# Mytilus galloprovincialis Elongation factor 1-alpha (EF1-alpha)

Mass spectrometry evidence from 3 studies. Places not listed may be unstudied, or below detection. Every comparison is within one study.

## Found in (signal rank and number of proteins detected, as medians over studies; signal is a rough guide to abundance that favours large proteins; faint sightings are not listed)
- gill; no. 33 of 3600 (1 study)
- oocytes; no. 36 of 2700 (1 study)
- hemocytes; no. 31 of 1100 (1 study)